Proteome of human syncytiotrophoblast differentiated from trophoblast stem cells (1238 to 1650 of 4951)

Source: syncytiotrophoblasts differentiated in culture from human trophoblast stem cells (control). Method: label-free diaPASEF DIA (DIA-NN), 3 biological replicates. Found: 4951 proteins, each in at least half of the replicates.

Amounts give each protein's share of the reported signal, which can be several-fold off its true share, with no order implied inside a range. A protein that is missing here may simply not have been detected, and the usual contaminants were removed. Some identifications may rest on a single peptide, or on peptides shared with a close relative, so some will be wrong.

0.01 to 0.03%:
AAK1 (AP2-associated protein kinase 1); ABCF2 (ATP-binding cassette sub-family F member 2); ABHD11 (sn-1-specific diacylglycerol lipase ABHD11); ABI1 (Abl interactor 1); ACAD9 (Complex I assembly factor ACAD9, mitochondrial); ACAT1 (Acetyl-CoA acetyltransferase, mitochondrial); ACBD3 (Golgi resident protein GCP60); ACOT13 (Acyl-coenzyme A thioesterase 13); ACOT9 (Acyl-coenzyme A thioesterase 9, mitochondrial); ACSL4/ACSL3 (Long-chain-fatty-acid--CoA ligase 4); ADA (Adenosine deaminase); ADAM10 (Disintegrin and metalloproteinase domain-containing protein 10); ADAMTS1 (A disintegrin and metalloproteinase with thrombospondin motifs 1); ADAR (Double-stranded RNA-specific adenosine deaminase); ADSL (Adenylosuccinate lyase); ADSS2 (Adenylosuccinate synthetase isozyme 2); AFG3L2 (Mitochondrial inner membrane m-AAA protease component AFG3L2); AIFM1 (Apoptosis-inducing factor 1, mitochondrial); AKR7A2 (Aflatoxin B1 aldehyde reductase member 2); ALDH4A1 (Delta-1-pyrroline-5-carboxylate dehydrogenase, mitochondrial); ALG5 (Dolichyl-phosphate beta-glucosyltransferase); ALYREF (THO complex subunit 4).
ANXA11 (Annexin A11); ANXA13/ANXA11 (Annexin A13); AP1M1/AP1M2 (AP-1 complex subunit mu-1); AP1S1 (AP-1 complex subunit sigma-1A); AP3D1 (AP-3 complex subunit delta-1); AP3M1 (AP-3 complex subunit mu-1); APOE (Apolipoprotein E); APP/APLP2 (Amyloid-beta precursor protein); ARF5 (ADP-ribosylation factor 5); ARFGAP1 (ADP-ribosylation factor GTPase-activating protein 1); ARHGAP1 (Rho GTPase-activating protein 1); ARPC5L (Actin-related protein 2/3 complex subunit 5-like protein); ARRB1 (Beta-arrestin-1); ASAH1 (Acid ceramidase); ASNS (Asparagine synthetase [glutamine-hydrolyzing]); ATAD1 (Outer mitochondrial transmembrane helix translocase); ATP5IF1 (ATPase inhibitor, mitochondrial); ATP5MF (ATP synthase F(0) complex subunit f, mitochondrial); ATP6AP1 (V-type proton ATPase subunit S1); ATP6V0C (V-type proton ATPase 16 kDa proteolipid subunit c); ATP6V1D (V-type proton ATPase subunit D); ATP6V1H (V-type proton ATPase subunit H).
BAG6 (Large proline-rich protein BAG6); BAIAP2 (BAR/IMD domain-containing adapter protein 2); BCAT2 (Branched-chain-amino-acid aminotransferase, mitochondrial); BCLAF1 (Bcl-2-associated transcription factor 1); BTF3L4 (Transcription factor BTF3 homolog 4); C1GALT1 (Glycoprotein-N-acetylgalactosamine 3-beta-galactosyltransferase 1); CAB39/CAB39L (Calcium-binding protein 39); CAND2/CAND1 (Cullin-associated NEDD8-dissociated protein 2); CAPN2 (Calpain-2 catalytic subunit); CARM1 (Histone-arginine methyltransferase CARM1); CAST (Calpastatin); CBR3/CBR1 (Carbonyl reductase [NADPH] 3); CCDC124 (Coiled-coil domain-containing protein 124); CCDC47 (PAT complex subunit CCDC47); CCN1 (CCN family member 1); CDC5L (Cell division cycle 5-like protein); CDK1/CDK2/CDK3 (Cyclin-dependent kinase 1); CHCHD3 (MICOS complex subunit MIC19); CHMP1A (Charged multivesicular body protein 1a); CKAP5 (Cytoskeleton-associated protein 5); CLINT1 (Clathrin interactor 1); CLPP (ATP-dependent Clp protease proteolytic subunit, mitochondrial).
CLPTM1 (Putative lipid scramblase CLPTM1); CNN2 (Calponin-2); COL4A1/COL4A5 (Collagen alpha-1(IV) chain); COL4A2 (Collagen alpha-2(IV) chain); COPS4 (COP9 signalosome complex subunit 4); COX7A2L (Cytochrome c oxidase subunit 7A2-like, mitochondrial); CPD (Carboxypeptidase D); CPNE1 (Copine-1); CPNE3 (Copine-3); CPPED1 (Serine/threonine-protein phosphatase CPPED1); CPSF6 (Cleavage and polyadenylation specificity factor subunit 6); CPSF7 (Cleavage and polyadenylation specificity factor subunit 7); CRKL (Crk-like protein); CROT (Peroxisomal carnitine O-octanoyltransferase); CSNK2A1/CSNK2A3 (Casein kinase II subunit alpha); CSTF1 (Cleavage stimulation factor subunit 1); CTBP2/CTBP1 (C-terminal-binding protein 2); CTH (Cystathionine gamma-lyase); CTSZ (Cathepsin Z); CUL1 (Cullin-1); CYRIA (CYFIP-related Rac1 interactor A); DBI (Acyl-CoA-binding protein).
DCTN1 (Dynactin subunit 1); DCTN3 (Dynactin subunit 3); DCXR (L-xylulose reductase); DDX39B (Spliceosome RNA helicase DDX39B); DDX6 (Probable ATP-dependent RNA helicase DDX6); DECR1 (2,4-dienoyl-CoA reductase [(3E)-enoyl-CoA-producing], mitochondrial); DHCR24 (Delta(24)-sterol reductase); DHRS7 (Dehydrogenase/reductase SDR family member 7); DHRS9 (Dehydrogenase/reductase SDR family member 9); DIABLO (Diablo IAP-binding mitochondrial protein); DIP2B (Disco-interacting protein 2 homolog B); DIS3 (Exosome complex exonuclease RRP44); DNASE2 (Deoxyribonuclease-2-alpha); DNM3 (Dynamin-3); DOCK9 (Dedicator of cytokinesis protein 9); DPP3 (Dipeptidyl peptidase 3); DRG1 (Developmentally-regulated GTP-binding protein 1); DSP (Desmoplakin); DTYMK (Thymidylate kinase); EDC4 (Enhancer of mRNA-decapping protein 4); EFHD1/EFHD2 (EF-hand domain-containing protein D1); EIF1AX/EIF1AY (Eukaryotic translation initiation factor 1A, X-chromosomal).
ELOVL5 (Very long chain fatty acid elongase 5); EMC8 (ER membrane protein complex subunit 8); EMD (Emerin); EML2 (Echinoderm microtubule-associated protein-like 2); EML4 (Echinoderm microtubule-associated protein-like 4); ENAH (Protein enabled homolog); ENSA/ARPP19 (Alpha-endosulfine); EPB41/EPB41L3 (Protein 4.1); EPHX1 (Epoxide hydrolase 1); ERGIC2 (Endoplasmic reticulum-Golgi intermediate compartment protein 2); ERH (Enhancer of rudimentary homolog); ERLIN1/ERLIN2 (Erlin-1); ERLIN2 (Erlin-2); ERO1B/ERO1A (ERO1-like protein beta); ESYT2 (Extended synaptotagmin-2); FAM136A (Protein FAM136A); FAM162A (Protein FAM162A); FAM50A (Protein FAM50A); FAM98B (Protein FAM98B); FAR2 (Fatty acyl-CoA reductase 2); FDXR (NADPH:adrenodoxin oxidoreductase, mitochondrial); FN1 (Fibronectin).
FNDC3A (Fibronectin type-III domain-containing protein 3A); FXR1/FXR2/FMR1 (RNA-binding protein FXR1); G3BP2 (Ras GTPase-activating protein-binding protein 2); GALE (UDP-glucose 4-epimerase); GAPVD1 (GTPase-activating protein and VPS9 domain-containing protein 1); GBA1 (Lysosomal acid glucosylceramidase); GBF1 (Golgi-specific brefeldin A-resistance guanine nucleotide exchange factor 1); GCSH (Glycine cleavage system H protein, mitochondrial); GFM1 (Elongation factor G, mitochondrial); GGH (Gamma-glutamyl hydrolase); GLS (Glutaminase kidney isoform, mitochondrial); GMPS (GMP synthase [glutamine-hydrolyzing]); GNA11 (Guanine nucleotide-binding protein subunit alpha-11); GNAI1 (Guanine nucleotide-binding protein G(i) subunit alpha-1); GNAI3 (Guanine nucleotide-binding protein G(i) subunit alpha-3); GNL1 (Guanine nucleotide-binding protein-like 1); GNL3 (Guanine nucleotide-binding protein-like 3); GOLGA2 (Golgin subfamily A member 2); GOLPH3 (Golgi phosphoprotein 3); GOPC (Golgi-associated PDZ and coiled-coil motif-containing protein); GPR107 (Protein GPR107); GPS1 (COP9 signalosome complex subunit 1).
GPX4 (Phospholipid hydroperoxide glutathione peroxidase GPX4); GRHPR (Glyoxylate reductase/hydroxypyruvate reductase); GRSF1 (G-rich sequence factor 1); GSK3B (Glycogen synthase kinase-3 beta); GSS (Glutathione synthetase); GSTA4 (Glutathione S-transferase A4); GYG1 (Glycogenin-1); GYS1 (Glycogen [starch] synthase, muscle); HADH (Hydroxyacyl-coenzyme A dehydrogenase, mitochondrial); HDAC3/HDAC1/HDAC2 (Histone deacetylase 3); HDHD3 (Haloacid dehalogenase-like hydrolase domain-containing protein 3); HDHD5 (Haloacid dehalogenase-like hydrolase domain-containing 5); HEXA (Beta-hexosaminidase subunit alpha); HEXIM1/HEXIM2 (Protein HEXIM1); HGS (Hepatocyte growth factor-regulated tyrosine kinase substrate); HLA-B/HLA-H/HLA-A/… (HLA class I histocompatibility antigen, B alpha chain); HMGB2 (High mobility group protein B2); HNRNPAB (Heterogeneous nuclear ribonucleoprotein A/B); HPCAL1 (Hippocalcin-like protein 1); HTATIP2 (Protein HTATIP2); HTRA4 (Serine protease HTRA4); IDH3B (Isocitrate dehydrogenase [NAD] subunit beta, mitochondrial).
IDH3G (Isocitrate dehydrogenase [NAD] subunit gamma, mitochondrial); IDI1 (Isopentenyl-diphosphate Delta-isomerase 1); IER3IP1 (Immediate early response 3-interacting protein 1); IGF2BP2 (Insulin-like growth factor 2 mRNA-binding protein 2); IPO4 (Importin-4); ITGA1 (Integrin alpha-1); IWS1 (Protein IWS1 homolog); KIF2A (Kinesin-like protein KIF2A); KIF5C/KIF5B/KIF5A (Kinesin heavy chain isoform 5C); KPNA3/KPNA4 (Importin subunit alpha-4); KPNA5/KPNA6/KPNA1 (Importin subunit alpha-6); KTN1 (Kinectin); LETM1 (Mitochondrial proton/calcium exchanger protein); LMNB1 (Lamin-B1); LONP1 (Lon protease homolog, mitochondrial); LRP2 (Low-density lipoprotein receptor-related protein 2); LRRC47 (Leucine-rich repeat-containing protein 47); LSM3 (U6 snRNA-associated Sm-like protein LSm3); MACROH2A1 (Core histone macro-H2A.1); MAFG/MAFK/MAFF (Transcription factor MafG); MAIP1 (m-AAA protease-interacting protein 1, mitochondrial); MAP2K1 (Dual specificity mitogen-activated protein kinase kinase 1).
MAP4 (Microtubule-associated protein 4); MAPK3/MAPK1 (Mitogen-activated protein kinase 3); MARS1 (Methionine--tRNA ligase, cytoplasmic); MAT2A (S-adenosylmethionine synthase isoform type-2); MCM3 (DNA replication licensing factor MCM3); MCM5 (DNA replication licensing factor MCM5); MCM6 (DNA replication licensing factor MCM6); MCM7 (DNA replication licensing factor MCM7); MCTS1/MCTS2 (Malignant T-cell-amplified sequence 1); ME1 (NADP-dependent malic enzyme); MGST3 (Glutathione S-transferase 3, mitochondrial); MPZL1 (Myelin protein zero-like protein 1); MRI1 (Methylthioribose-1-phosphate isomerase); MRPL12 (Large ribosomal subunit protein bL12m); MRPL38 (Large ribosomal subunit protein mL38); MRPS26 (Small ribosomal subunit protein mS26); MRPS27 (Small ribosomal subunit protein mS27); MRTO4 (mRNA turnover protein 4 homolog); MT-ATP8 (ATP synthase F(0) complex subunit 8); MT-CO1 (Cytochrome c oxidase subunit 1); MTA2 (Metastasis-associated protein MTA2); MTMR11 (Myotubularin-related protein 11).
MTREX (Exosome RNA helicase MTR4); MVD (Diphosphomevalonate decarboxylase); MYADM (Myeloid-associated differentiation marker); MYH7B/MYH3/MYH1/… (Myosin-7B); MYO6 (Unconventional myosin-VI); NAA50 (N-alpha-acetyltransferase 50); NAE1 (NEDD8-activating enzyme E1 regulatory subunit); NAMPT (Nicotinamide phosphoribosyltransferase); NAPG (Gamma-soluble NSF attachment protein); NAT10 (RNA cytidine acetyltransferase); NBPF1/NBPF9/NBPF12/… (NBPF family member NBPF1); NCK2 (Cytoplasmic protein NCK2); NCKAP1 (Nck-associated protein 1); NDUFB10 (NADH dehydrogenase [ubiquinone] 1 beta subcomplex subunit 10); NDUFB11 (NADH dehydrogenase [ubiquinone] 1 beta subcomplex subunit 11, mitochondrial); NDUFB4 (NADH dehydrogenase [ubiquinone] 1 beta subcomplex subunit 4); NDUFS1 (NADH-ubiquinone oxidoreductase 75 kDa subunit, mitochondrial); NDUFS2 (NADH dehydrogenase [ubiquinone] iron-sulfur protein 2, mitochondrial); NEDD8 (Ubiquitin-like protein NEDD8); NIT1 (Deaminated glutathione amidase); NOP2 (28S rRNA (cytosine(4447)-C(5))-methyltransferase); NOP56 (Nucleolar protein 56).
NPC2 (NPC intracellular cholesterol transporter 2); NPLOC4 (Nuclear protein localization protein 4 homolog); NSUN2 (RNA cytosine C(5)-methyltransferase NSUN2); NUCB1 (Nucleobindin-1); NUCB2 (Nucleobindin-2); NUCKS1 (Nuclear ubiquitous casein and cyclin-dependent kinase substrate 1); NUDT5 (ADP-sugar pyrophosphatase); NUFIP2 (FMR1-interacting protein NUFIP2); NUP50 (Nuclear pore complex protein Nup50); OSBP (Oxysterol-binding protein 1); OSTF1 (Osteoclast-stimulating factor 1); PAFAH1B2 (Platelet-activating factor acetylhydrolase IB subunit alpha2); PAFAH1B3 (Platelet-activating factor acetylhydrolase IB subunit alpha1); PAIP1 (Polyadenylate-binding protein-interacting protein 1); PAK1 (Serine/threonine-protein kinase PAK 1); PAK2 (Serine/threonine-protein kinase PAK 2); PAPOLA/PAPOLG/PAPOLB (Poly(A) polymerase alpha); PCNP (PEST proteolytic signal-containing nuclear protein); PCTP (Phosphatidylcholine transfer protein); PCYOX1 (Prenylcysteine oxidase 1); PDIA5 (Protein disulfide-isomerase A5); PEF1 (Peflin).
PELP1 (Proline-, glutamic acid- and leucine-rich protein 1); PEPD (Xaa-Pro dipeptidase); PFDN1 (Prefoldin subunit 1); PFN2 (Profilin-2); PGM1 (Phosphoglucomutase-1); PICALM (Phosphatidylinositol-binding clathrin assembly protein); PLOD3 (Multifunctional procollagen lysine hydroxylase and glycosyltransferase LH3); PMPCB (Mitochondrial-processing peptidase subunit beta); PPCS (Phosphopantothenate--cysteine ligase); PPM1G (Protein phosphatase 1G); PPP1CA (Serine/threonine-protein phosphatase PP1-alpha catalytic subunit); PPP2R5E (Serine/threonine-protein phosphatase 2A 56 kDa regulatory subunit epsilon isoform); PRKAR1A/PRKAR1B (cAMP-dependent protein kinase type I-alpha regulatory subunit); PRKAR2A (cAMP-dependent protein kinase type II-alpha regulatory subunit); PRPF8 (Pre-mRNA-processing-splicing factor 8); PRR9 (Proline-rich protein 9); PSAT1 (Phosphoserine aminotransferase); PSEN1/PSEN2 (Presenilin-1); PSG3/PSG8 (Pregnancy-specific beta-1-glycoprotein 3); PSMD5 (26S proteasome non-ATPase regulatory subunit 5); PSMD9 (26S proteasome non-ATPase regulatory subunit 9); PSME1 (Proteasome activator complex subunit 1).
PTP4A2/PTP4A1 (Protein tyrosine phosphatase type IVA 2); PTPA (Serine/threonine-protein phosphatase 2A activator); PTPN1 (Tyrosine-protein phosphatase non-receptor type 1); PTRHD1 (Putative peptidyl-tRNA hydrolase PTRHD1); Q6ZSR9 (Uncharacterized protein FLJ45252); QKI (KH domain-containing RNA-binding protein QKI); RAB10 (Ras-related protein Rab-10); RAB21 (Ras-related protein Rab-21); RANBP2/RGPD5/RGPD3/… (E3 SUMO-protein ligase RanBP2); RBM14 (RNA-binding protein 14); RBM25 (RNA-binding protein 25); RBM3 (RNA-binding protein 3); RBM47 (RNA-binding protein 47); RBM4B/RBM4 (RNA-binding protein 4B); RBM8A (RNA-binding protein 8A); RCC2 (Protein RCC2); RDH11 (Retinol dehydrogenase 11); RDH13 (Retinol dehydrogenase 13); RECQL (ATP-dependent DNA helicase Q1); RHEB (GTP-binding protein Rheb); RHOG (Rho-related GTP-binding protein RhoG); RNPEP (Aminopeptidase B).
RPA2 (Replication protein A 32 kDa subunit); RPL38 (Large ribosomal subunit protein eL38); RPS27L (Ribosomal protein eS27-like); RRM2B (Ribonucleoside-diphosphate reductase subunit M2 B); RRP12 (RRP12-like protein); RSU1 (Ras suppressor protein 1); SAP18 (Histone deacetylase complex subunit SAP18); SAR1B (Small COPII coat GTPase SAR1B); SCAMP2 (Secretory carrier-associated membrane protein 2); SCAMP3 (Secretory carrier-associated membrane protein 3); SCARB1 (Scavenger receptor class B member 1); SCCPDH (Saccharopine dehydrogenase-like oxidoreductase); SCFD1 (Sec1 family domain-containing protein 1); SDHA (Succinate dehydrogenase [ubiquinone] flavoprotein subunit, mitochondrial); SDHB (Succinate dehydrogenase [ubiquinone] iron-sulfur subunit, mitochondrial); SEC24A (Protein transport protein Sec24A); SEC24D (Protein transport protein Sec24D); SEPHS1 (Selenide, water dikinase 1); SEPTIN11 (Septin-11); SEPTIN2 (Septin-2); SEPTIN6/SEPTIN8/SEPTIN11 (Septin-6); SERPINE1 (Plasminogen activator inhibitor 1).
SF3A3 (Splicing factor 3A subunit 3); SKP1 (S-phase kinase-associated protein 1); SLC11A2 (Natural resistance-associated macrophage protein 2); SLC25A10 (Mitochondrial dicarboxylate carrier); SLC25A24 (Mitochondrial adenyl nucleotide antiporter SLC25A24); SLC27A6 (Long-chain fatty acid transport protein 6); SLC35B2 (Adenosine 3'-phospho 5'-phosphosulfate transporter 1); SLC49A4 (Solute carrier family 49 member 4); SLC5A6 (Sodium-dependent multivitamin transporter); SLC9A1 (Sodium/hydrogen exchanger 1); SNRNP70 (U1 small nuclear ribonucleoprotein 70 kDa); SNRPD1 (Small nuclear ribonucleoprotein Sm D1); SNRPE (Small nuclear ribonucleoprotein E); SNRPF (Small nuclear ribonucleoprotein F); SOD2 (Superoxide dismutase [Mn], mitochondrial); SPINT2 (Kunitz-type protease inhibitor 2); SPTBN1 (Spectrin beta chain, non-erythrocytic 1); SQLE (Squalene monooxygenase); SQSTM1 (Sequestosome-1); SRP14 (Signal recognition particle 14 kDa protein); SRP54 (Signal recognition particle subunit SRP54); SRP72 (Signal recognition particle subunit SRP72).
SRRM2 (Serine/arginine repetitive matrix protein 2); SRSF5 (Serine/arginine-rich splicing factor 5); STMN2 (Stathmin-2); STX7 (Syntaxin-7); STXBP2 (Syntaxin-binding protein 2); SUCLA2 (Succinate--CoA ligase [ADP-forming] subunit beta, mitochondrial); SUCLG1 (Succinate--CoA ligase [ADP/GDP-forming] subunit alpha, mitochondrial); SUGT1 (Protein SGT1 homolog); SUMO1 (Small ubiquitin-related modifier 1); TACC1/TACC2 (Transforming acidic coiled-coil-containing protein 1); TACSTD2 (Tumor-associated calcium signal transducer 2); TBC1D10A (TBC1 domain family member 10A); TBCB (Tubulin-folding cofactor B); TBRG4 (FAST kinase domain-containing protein 4); TENM4/TENM3 (Teneurin-4); TFPI (Tissue factor pathway inhibitor); TIMM10 (Mitochondrial import inner membrane translocase subunit Tim10); TIMM44 (Mitochondrial import inner membrane translocase subunit TIM44); TIMM50 (Mitochondrial import inner membrane translocase subunit TIM50); TMBIM1 (Protein lifeguard 3); TMEM14C (Transmembrane protein 14C); TMEM214 (Transmembrane protein 214).
TMEM258 (Dolichyl-diphosphooligosaccharide--protein glycosyltransferase subunit TMEM258); TMEM30B/TMEM30A (Cell cycle control protein 50B); TMEM41B (Transmembrane protein 41B); TMPO (Lamina-associated polypeptide 2, isoform alpha); TMUB1 (Transmembrane and ubiquitin-like domain-containing protein 1); TNFRSF1B (Tumor necrosis factor receptor superfamily member 1B); TNNC2/CALM1/CALM2/… (Troponin C, skeletal muscle); TOMM70 (Mitochondrial import receptor subunit TOM70); TOR1AIP2 (Torsin-1A-interacting protein 2); TPR (Nucleoprotein TPR); TSG101 (Tumor susceptibility gene 101 protein); TTC1 (Tetratricopeptide repeat protein 1); UBA5 (Ubiquitin-like modifier-activating enzyme 5); UBAC2 (Ubiquitin-associated domain-containing protein 2); UBE2E1/UBE2E3/UBE2E2 (Ubiquitin-conjugating enzyme E2 E1); UBE2V2 (Ubiquitin-conjugating enzyme E2 variant 2); UCHL3 (Ubiquitin carboxyl-terminal hydrolase isozyme L3); UFL1 (E3 UFM1-protein ligase 1); UMPS (Uridine 5'-monophosphate synthase); UNC45A (Protein unc-45 homolog A); UQCRB (Cytochrome b-c1 complex subunit 7); USP10 (Ubiquitin carboxyl-terminal hydrolase 10).
USP15 (Ubiquitin carboxyl-terminal hydrolase 15); USP7 (Ubiquitin carboxyl-terminal hydrolase 7); VAMP1/VAMP2/VAMP3 (Vesicle-associated membrane protein 1); VAMP2/VAMP3 (Vesicle-associated membrane protein 2); VBP1 (Prefoldin subunit 3); VDAC3 (Non-selective voltage-gated ion channel VDAC3); VKORC1L1 (Vitamin K epoxide reductase complex subunit 1-like protein 1); VSIR (V-type immunoglobulin domain-containing suppressor of T-cell activation); WDR18 (WD repeat-containing protein 18); XPNPEP1 (Xaa-Pro aminopeptidase 1); YARS2 (Tyrosine--tRNA ligase, mitochondrial); YIPF6 (Protein YIPF6); YKT6 (Synaptobrevin homolog YKT6).

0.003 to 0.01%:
ARFIP1 (Arfaptin-1); DEK (Protein DEK); SPTBN2/SPTB/SPTBN1 (Spectrin beta chain, non-erythrocytic 2); UAP1 (UDP-N-acetylhexosamine pyrophosphorylase).